**MIF21.11 – indole-3-glycerol-phosphate synthase in Arabidopsis thaliana**

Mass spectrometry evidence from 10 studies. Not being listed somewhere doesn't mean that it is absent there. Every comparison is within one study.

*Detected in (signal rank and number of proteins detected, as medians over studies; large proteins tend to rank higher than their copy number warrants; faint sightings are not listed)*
• rosette: #810 of 1600 (1 study)
• leaf: #910 of 1700 (5 studies, 500 to 1400)
• whole plant: #3100 of 10000 (1 study)
• seed: #3900 of 7800 (1 study)

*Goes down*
• iron deficiency vs control — rosette leaves of hydroponically grown Arabidopsis thaliana Col-0 plants — 1.8× (n=4)
• simultaneous copper and iron deficiency vs control — rosette leaves of hydroponically grown Arabidopsis thaliana Col-0 plants — 1.9× (n=4)
• lincomycin vs untreated, in Col-0 — 6-day-old Arabidopsis thaliana Col-0 seedlings — quantified only in Col-0 control (n=3)
• lincomycin vs untreated, in gun1-102 mutant — 6-day-old Arabidopsis thaliana gun1-102 mutant seedlings — quantified only in gun1 control (n=3)
• var1-1 mutant vs wild type, under cold stress at 12 °C — whole Arabidopsis thaliana plants — 2.7× (n=3)